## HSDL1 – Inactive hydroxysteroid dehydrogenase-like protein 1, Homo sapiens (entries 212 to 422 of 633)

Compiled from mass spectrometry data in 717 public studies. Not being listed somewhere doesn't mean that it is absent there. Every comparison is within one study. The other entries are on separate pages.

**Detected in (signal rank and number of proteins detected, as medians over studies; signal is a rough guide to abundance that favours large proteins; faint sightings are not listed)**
- blood outgrowth endothelial cells [rank 3400 of 8300 (1 study)]
- HFFF2 cells [rank 3100 of 6700 (1 study)]
- SK-N-BE(2) cells [rank 3000 of 6600 (2 studies, 3000 to 3100)]
- umbilical vein endothelial cells [rank 2900 of 5900 (3 studies, 2400 to 3700)]
- MOLT-4 cells [rank 2800 of 5600 (2 studies, 2400 to 3200)]
- LS1034 cells [rank 3400 of 7900 (1 study)]
- frontal cortex [rank 2800 of 5500 (2 studies, 1600 to 4000)]
- LNCaP cells [rank 3000 of 6300 (5 studies, 2400 to 4000)]
- nasal mucosa [rank 2400 of 4000 (1 study)]
- 22Rv1 cells [rank 3000 of 6300 (4 studies, 2300 to 3200)]
- colon cancer cells [rank 3000 of 6100 (1 study)]
- iPSC-derived cardiomyocyte differentiation culture [rank 2500 of 4400 (1 study)]
- paraganglioma [rank 2300 of 3500 (1 study)]
- ovarian tumor [rank 3400 of 7700 (2 studies, 3100 to 3600)]
- macrophages [rank 2400 of 3900 (1 study)]
- iPSC-derived myoblasts [rank 2900 of 5700 (1 study)]
- kidney endothelial cells [rank 3600 of 8500 (1 study)]
- MM.1S cells [rank 3400 of 7600 (2 studies, 3000 to 3700)]
- KYSE-270 cells [rank 3500 of 8300 (1 study)]
- Hs 578T cells [rank 3000 of 5800 (1 study)]
- liver endothelial cells [rank 3600 of 8400 (1 study)]
- MOLT-16 cells [rank 2300 of 3400 (1 study)]
- U251 cells [rank 3200 of 6600 (2 studies, 2700 to 3700)]
- fibroblasts [rank 3300 of 7200 (2 studies, 2500 to 4200)]
- A549-ACE2 cells [rank 3100 of 6300 (1 study)]
- hepatocyte-like cells [rank 2300 of 3300 (1 study)]
- breast tumor [rank 2700 of 4600 (3 studies, 2600 to 3200)]
- HFFF2 cells (Homo sapiens with Human betaherpesvirus 5) [rank 3300 of 6800 (1 study)]
- prostate cancer cells [rank 3900 of 9600 (1 study)]
- endothelial colony forming cells [rank 3600 of 8300 (1 study)]
- monocyte-derived macrophages [rank 3000 of 5800 (5 studies, 2500 to 3400)]
- cultured cancer cells [rank 3700 of 8300 (1 study)]
- glioma stem cells [rank 3700 of 8500 (2 studies, 3300 to 4100)]
- hepatic progenitor cells [rank 2300 of 3400 (1 study)]
- HUVEC-CS cells [rank 3100 of 5900 (1 study)]
- C3A cells [rank 2400 of 3400 (1 study)]
- keratinocytes [rank 2500 of 3900 (2 studies, 2300 to 2700)]
- brain microvascular endothelial cells [rank 2800 of 4900 (3 studies, 2700 to 3200)]
- gingival fibroblasts (Homo sapiens with Human alphaherpesvirus 1) [rank 2900 of 5200 (1 study)]
- bladder cancer cell lines [rank 2800 of 4900 (1 study)]
- U1 cells (Homo sapiens with Human immunodeficiency virus 1) [rank 3200 of 6400 (1 study)]
- temporal lobe [rank 2500 of 3800 (1 study)]
- A549-ACE2 cells (Homo sapiens with Severe acute respiratory syndrome coronavirus 2) [rank 3200 of 6300 (1 study)]
- DKFZ-BT66 cells [rank 3100 of 5700 (1 study)]
- SU.86.86 cells [rank 3600 of 7900 (1 study)]
- bone marrow plasma cells [rank 3100 of 5900 (1 study)]
- MKL-1 cells (Homo sapiens with Merkel cell polyomavirus) [rank 2600 of 3900 (1 study)]
- A549 cells (Homo sapiens with Human adenovirus C serotype 5) [rank 3100 of 5600 (1 study)]
- DLD-1 cells [rank 3900 of 8900 (3 studies, 3600 to 4800)]
- iPSC-derived cardioids [rank 2800 of 4600 (1 study)]
- myotubes [rank 2800 of 4800 (1 study)]
- pancreatic neuroendocrine neoplasm [rank 3400 of 7000 (1 study)]
- NCI-H292 cells [rank 3200 of 6000 (1 study)]
- A549-ACE2 cells (Homo sapiens with Severe acute respiratory syndrome-related coronavirus) [rank 2800 of 4800 (1 study)]
- organotypic epidermis [rank 3400 of 6700 (1 study)]
- AMO-1 cells [rank 3000 of 5300 (1 study)]
- BT-549 cells [rank 3500 of 7200 (2 studies, 3100 to 3900)]
- CD4+ CAR-T cells [rank 3000 of 5100 (1 study)]
- cancer-associated fibroblasts [rank 3400 of 6700 (2 studies, 3100 to 3700)]
- PeTa cells [rank 2500 of 3700 (1 study)]
- MDA-MB-468 cells [rank 3900 of 8800 (2 studies, 3800 to 4000)]
- Ishikawa cells [rank 3500 of 6800 (1 study)]
- JeKo-1 cells [rank 3100 of 5500 (1 study)]
- HFF-1 cells (Homo sapiens with Human betaherpesvirus 5) [rank 3000 of 5100 (1 study)]
- HL-60 cells [rank 3100 of 5500 (2 studies, 2900 to 3300)]
- PSN1 cells [rank 4000 of 8900 (1 study)]
- iPSC-derived retinal pigment epithelium [rank 3700 of 7600 (1 study)]
- THP-1 macrophages [rank 3400 of 6300 (2 studies, 2500 to 4300)]
- ARPE-19 cells [rank 3900 of 8300 (1 study)]
- KM12C cells [rank 3500 of 6800 (1 study)]
- liver [rank 3100 of 5300 (2 studies, 2700 to 3500)]
- pancreatic islets [rank 3300 of 5800 (2 studies)]
- A431 cells [rank 3800 of 8000 (2 studies, 3500 to 4200)]
- AML cells [rank 3400 of 6300 (2 studies, 3300 to 3500)]
- carotid atherosclerotic plaque [rank 2900 of 4400 (1 study)]
- A549 cells [rank 3700 of 7400 (16 studies, middle half 3000 to 4300)]
- placenta barrier model [rank 3600 of 7000 (1 study)]
- NT2-D1 cells [rank 3000 of 4800 (1 study)]
- subcutaneous adipose tissue [rank 2700 of 3900 (1 study)]
- HMC3 cells [rank 3900 of 8100 (2 studies, 3800 to 4000)]
- fibroblasts (Homo sapiens with Human betaherpesvirus 5) [rank 3600 of 6900 (1 study)]
- DU145 cells [rank 3400 of 6200 (2 studies, 3300 to 3500)]
- patient-derived tumoroids [rank 3500 of 6600 (1 study)]
- A549 cells (Homo sapiens with Influenza B virus) [rank 3200 of 5300 (1 study)]
- BLM cells [rank 3800 of 7700 (1 study)]
- SK-N-BE(2) cells (Homo sapiens with Human alphaherpesvirus 3) [rank 3300 of 5600 (1 study)]
- SK-MEL-147 cells [rank 3900 of 8000 (1 study)]
- peripheral blood mononuclear cells [rank 3500 of 6300 (3 studies, 3300 to 3500)]
- dermal microvascular endothelial cells [rank 3600 of 6700 (2 studies, 3200 to 4000)]
- pancreatic stellate cells [rank 2900 of 4200 (1 study)]
- thoracic aorta [rank 3600 of 6800 (1 study)]
- NB1 cells [rank 4000 of 8300 (2 studies, 3400 to 4700)]
- MEL202 R625G-DEG cells [rank 3900 of 7900 (1 study)]
- Flp-In 293 cells [rank 3900 of 7700 (1 study)]
- HEK293A cells [rank 2900 of 4400 (1 study)]
- lung [rank 4200 of 8800 (3 studies, 3500 to 4500)]
- iPSC-derived macrophages [rank 3300 of 5300 (3 studies, 2400 to 5400)]
- Flp-In T-REx 293 cells [rank 4100 of 8300 (1 study)]
- RKO cells [rank 3800 of 7100 (4 studies, 3500 to 4000)]
- WaGa cells (Homo sapiens with Merkel cell polyomavirus) [rank 2900 of 4200 (1 study)]
- Huh7 xenograft tumor (Homo sapiens with Mus musculus) [rank 3000 of 4400 (1 study)]
- coronary artery endothelial cells [rank 3100 of 4800 (1 study)]
- U937 cells [rank 3700 of 6800 (2 studies, 3000 to 4500)]
- LS180 cells [rank 4700 of 11000 (1 study)]
- H4 cells [rank 3200 of 5100 (1 study)]
- Calu-3 cells (Homo sapiens with Severe acute respiratory syndrome coronavirus 2) [rank 3900 of 7400 (3 studies, 2700 to 4800)]
- OCI-Ly1 cells [rank 4100 of 7900 (1 study)]
- PANC-1 cells [rank 4000 of 7800 (3 studies, 3700 to 5600)]
- T cells [rank 3300 of 5300 (2 studies)]
- MRC-5 cells [rank 3500 of 5900 (1 study)]
- osteoblasts [rank 3800 of 7100 (1 study)]
- HLE-B3 cells [rank 3100 of 4600 (1 study)]
- pancreas [rank 3700 of 6400 (2 studies, 3200 to 4100)]
- MDA-MB-231 cells [rank 3300 of 5100 (13 studies, middle half 2600 to 4100)]
- HT-29 cells [rank 4400 of 9100 (3 studies, 3600 to 4500)]
- hTERT RPE-1 cells [rank 3600 of 6100 (2 studies, 2600 to 4600)]
- lentoid bodies [rank 4300 of 8700 (1 study)]
- SUM159PT cells [rank 3400 of 5300 (1 study)]
- HaCaT cells [rank 4400 of 9000 (2 studies, 3800 to 5000)]
- MRC-5 cells (Homo sapiens with Simian adenovirus Y25 with Severe acute respiratory syndrome coronavirus 2) [rank 3600 of 5900 (1 study)]
- AGS cells [rank 3800 of 6500 (2 studies, 3000 to 4500)]
- bronchoalveolar lavage fluid [rank 3200 of 4600 (1 study)]
- iPSC-derived microglia [rank 3800 of 6500 (3 studies, 1600 to 3800)]
- Ramos cells [rank 3800 of 6700 (2 studies, 3400 to 4300)]
- Ewing sarcoma cells [rank 4000 of 7300 (1 study)]
- A375 cells [rank 3600 of 6000 (7 studies, 2300 to 4000)]
- giant cell tumor of bone cells [rank 4000 of 7000 (1 study)]
- lymphoma cell lines [rank 4500 of 9100 (1 study)]
- peripheral blood leukemia cells [rank 3600 of 5800 (1 study)]
- MV4-11 cells [rank 4300 of 8100 (2 studies, 4100 to 4500)]
- RCC4 cells [rank 3800 of 6300 (1 study)]
- aortic smooth muscle cells [rank 3400 of 5300 (1 study)]
- CD8+ CAR-T cells [rank 3800 of 6400 (1 study)]
- right atrium [rank 3500 of 5200 (1 study)]
- pericytes [rank 3900 of 6500 (1 study)]
- hepatic stellate cells [rank 3900 of 6400 (1 study)]
- MFM223 and MDA-MB-231 cells [rank 4100 of 6900 (1 study)]
- SK-MEL-28 cells [rank 5100 of 11000 (1 study)]
- HCCLM3 cells [rank 3700 of 5800 (1 study)]
- MCF10A cells [rank 4200 of 7300 (4 studies, 2900 to 4700)]
- Ewing sarcoma xenograft tumors (Homo sapiens with Mus musculus) [rank 3700 of 5600 (1 study)]
- EBC-1 cells [rank 4100 of 7100 (1 study)]
- GAMG cells [rank 4100 of 7000 (2 studies, 4000 to 4200)]
- liver metastasis [rank 4100 of 7000 (1 study)]
- NALM-6 cells [rank 4500 of 8100 (1 study)]
- KURAMOCHI cells [rank 3500 of 5100 (1 study)]
- renal proximal tubular epithelial cells (Homo sapiens with BK polyomavirus) [rank 4300 of 7500 (1 study)]
- A-498 cells [rank 4300 of 7400 (1 study)]
- lung tumor [rank 4100 of 6800 (2 studies, 3600 to 4700)]
- MelJuSo cells [rank 4100 of 6700 (1 study)]
- colorectal tumor [rank 4500 of 8000 (2 studies, 3700 to 5300)]
- HEK293T cells (Homo sapiens with Severe acute respiratory syndrome coronavirus 2) [rank 3700 of 5200 (1 study)]
- THP-1 macrophages (Homo sapiens with Vaccinia virus) [rank 4300 of 7200 (1 study)]
- skin organoid epidermis [rank 4300 of 7100 (1 study)]
- GSC456 glioblastoma stem cells [rank 4200 of 7000 (1 study)]
- SKOV3-IP1 cells [rank 4000 of 6300 (1 study)]
- melanoma [rank 4400 of 7300 (1 study)]
- HCT-15 cells [rank 3700 of 5400 (1 study)]
- pancreatic tumor [rank 4600 of 8200 (2 studies, 3200 to 6100)]
- bone marrow mesenchymal stem cells [rank 4300 of 7100 (1 study)]
- jejunal enteroids [rank 4200 of 6700 (1 study)]
- A375R cells [rank 3800 of 5600 (1 study)]
- renal proximal tubular epithelial cells [rank 4400 of 7500 (1 study)]
- Panc 10.05 cells [rank 3800 of 5500 (1 study)]
- THP-1 cells [rank 4000 of 6000 (1 study)]
- HFFF-TERT fibroblasts (Homo sapiens with Human betaherpesvirus 5) [rank 4100 of 6200 (1 study)]
- leukemic stem/progenitor cells [rank 4600 of 7800 (1 study)]
- gastric cancer cell lines [rank 4500 of 7500 (1 study)]
- SW1463 cells [rank 4800 of 8600 (1 study)]
- NCI-H1568 cells [rank 4400 of 7200 (1 study)]
- HFF-1 cells [rank 4500 of 7200 (2 studies, 3700 to 5200)]
- DAOY cells [rank 4400 of 7000 (1 study)]
- cervical squamous cell carcinoma cells [rank 4200 of 6300 (1 study)]
- embryoid bodies [rank 4500 of 7200 (1 study)]
- OVCAR-8 cells [rank 4200 of 6300 (2 studies, 3900 to 4500)]
- enteroids [rank 4200 of 6300 (1 study)]
- T-ALL cells [rank 4600 of 7500 (1 study)]
- breast [rank 4600 of 7300 (1 study)]
- mesenchymal stem cells [rank 4300 of 6300 (1 study)]
- cultured breast cell line [rank 4500 of 6900 (1 study)]
- ovarian clear cell carcinoma cells [rank 4200 of 6100 (1 study)]
- LNCaP AI cells [rank 4400 of 6700 (1 study)]
- A549-hACE2 cells [rank 4400 of 6700 (1 study)]
- urothelial cells (Homo sapiens with BK polyomavirus) [rank 4700 of 7500 (1 study)]
- A549-hACE2 cells (Homo sapiens with Severe acute respiratory syndrome coronavirus 2) [rank 4400 of 6700 (1 study)]
- urothelial cells [rank 4700 of 7500 (1 study)]
- osteosarcoma cells [rank 4600 of 7100 (1 study)]
- D283 Med cells [rank 5400 of 9600 (1 study)]
- kidney tubulointerstitium [rank 4600 of 6800 (1 study)]
- QBI-293 cells [rank 4700 of 7000 (1 study)]
- mobilized peripheral blood CD34+ cells [rank 5100 of 8300 (1 study)]
- HMy2.C1R cells [rank 5000 of 7700 (1 study)]
- VCaP cells [rank 4800 of 7100 (1 study)]
- RC-K8 cells [rank 5000 of 7800 (1 study)]
- 1321N1 cells [rank 6000 of 11000 (1 study)]
- SW1990 cells [rank 4800 of 7000 (1 study)]
- trophectoderm-like cells [rank 5400 of 8600 (1 study)]
- 1BR3-hTERT cells [rank 5100 of 7400 (1 study)]
- SNU-C5 cells (Homo sapiens with Escherichia coli) [rank 5700 of 9100 (1 study)]
- SNU-C5 cells [rank 5400 of 8000 (1 study)]

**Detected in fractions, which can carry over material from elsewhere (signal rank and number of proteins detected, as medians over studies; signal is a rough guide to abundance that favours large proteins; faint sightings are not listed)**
- fetal cortex cerebroids, insoluble extracellular matrix fraction [rank 160 of 2500 (1 study)]
- HCT116 cells, mitochondria [rank 200 of 2700 (1 study)]
- HEK293F cells, cytoplasm [rank 530 of 5700 (1 study)]
- U2OS cells, mitochondria-enriched membranes [rank 470 of 3900 (1 study)]
- kidney organoids, cellular fraction [rank 500 of 4100 (1 study)]
- induced pluripotent stem cells, mitochondria-enriched membranes [rank 480 of 3300 (1 study)]
- HEK293T cells, mitochondria [rank 450 of 2800 (3 studies, 280 to 740)]
- SH-SY5Y cells, mitochondria [rank 480 of 3000 (1 study)]
- angular gyrus, Sarkosyl-soluble fraction [rank 590 of 4000 (1 study)]
- substantia nigra, synaptosomes [rank 300 of 1100 (1 study)]
- U2OS cells, mitochondrial membranes [rank 640 of 3600 (1 study)]